RAB5C, member RAS oncogene family (rab5c), Danio rerio

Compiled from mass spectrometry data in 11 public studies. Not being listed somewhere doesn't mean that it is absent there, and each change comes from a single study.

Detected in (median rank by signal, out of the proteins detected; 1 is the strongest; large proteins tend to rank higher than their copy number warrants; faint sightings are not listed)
- telencephalon — no. 260 of 700 (1 study)
- medulla oblongata — no. 290 of 580 (1 study)
- PAC2 cells — no. 1000 of 6400 (1 study)
- atrium — no. 960 of 5300 (1 study)
- tectum and habenula — no. 400 of 720 (1 study)
- ventricle — no. 1100 of 5000 (1 study)
- embryo — no. 940 of 2700 (2 studies, 730 to 1200)
- endothelial cells — no. 820 of 2000 (1 study)
- sperm — no. 1400 of 4700 (1 study)
- liver — no. 1700 of 5200 (1 study)
- larval trunk — no. 2300 of 5700 (1 study)

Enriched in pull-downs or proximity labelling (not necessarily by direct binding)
- AHA-labeled (4 mM, 48 h) vs unlabeled control [BONCAT (DBCO-agarose click) pull-downs from whole zebrafish larvae]: 5.8x (n=3)

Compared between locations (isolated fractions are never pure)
- lens nucleus vs lens cortex [lens of adult wild-type AB zebrafish]: 2x higher (n=3)